Small-molecule contents of attached human MDA-MB-453 breast cancer cells after 24 h in DMSO vehicle (positive-mode LC-MS)

MDA-MB-453 is a human breast cancer cell line used in this study as a triple-negative model. The cells were grown attached in medium supplying 13C-labelled tryptophan and given DMSO vehicle for 24 hours. Pellets were extracted with cold methanol, acetonitrile and water and analysed by reversed-phase LC-MS in positive ion mode, which favours amines, amino acids, nucleosides and acylcarnitines.

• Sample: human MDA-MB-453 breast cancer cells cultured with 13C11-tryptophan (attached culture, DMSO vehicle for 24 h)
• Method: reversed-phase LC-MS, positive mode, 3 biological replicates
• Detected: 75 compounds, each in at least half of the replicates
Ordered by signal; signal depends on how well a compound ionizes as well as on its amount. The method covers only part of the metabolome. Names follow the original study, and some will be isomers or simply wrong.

1. Choline
2. Glutathione
3. Adenosine
4. Leucine or Isoleucine
5. Creatine
6. Tyrosine
7. Phenylalanine
8. AMP
9. Cysteine
10. Tryptophan
11. Methionine
12. Valine
13. Nicotinamide
14. Glutamic acid
15. Glutathione disulfide
16. Glutamine
17. Adenine
18. Proline
19. GMP
20. Glycine
21. Arginine
22. Cysteinylglycine
23. Threonine
24. Alanine
25. Picolinic acid
26. Lysine
27. Histidine
28. Aspartic acid
29. Hypoxanthine
30. Serine
31. Putrescine
32. N-Methylethanolamine phosphate
33. CAR 2:0
34. Spermidine
35. Methionine sulfoxide
36. NAD+
37. Ornithine
38. Creatinine
39. Indolepyruvic acid
40. Spermine
41. CAR 5:0
42. CAR 8:0
43. Kynurenine
44. Indole
45. Uracil
46. Phosphoethanolamine
47. cAMP
48. dAMP
49. Asparagine
50. Allantoic acid
51. CAR 6:0
52. S-Adenosylhomocysteine
53. IMP
54. CAR 4:0
55. Pyridoxal
56. CAR 8:1
57. Acetylcholine
58. Hypotaurine
59. Guanidoacetic acid
60. CAR 5:0;OH
61. CAR 3:0
62. Cytosine
63. Cystine
64. dTMP
65. 2-Aminomuconic acid
66. CAR 10:1
67. CAR 4:0;DC
68. Homocarnosine
69. gamma-Glutamylalanine
70. N-Formylkynurenine
71. 6-Hydroxykynurenic acid
72. gamma-Glutamyl-gamma-aminobutyric acid
73. Pantetheine
74. 8-Methoxykynurenic acid
75. Indole-3-acetaldehyde

Choline and glutathione dominate, with adenosine, amino acids and creatine close behind, a typical profile for cultured cells. Kynurenine-pathway products sit far below tryptophan itself, and N-formylkynurenine and two kynurenic acid derivatives were not detected under these resting conditions.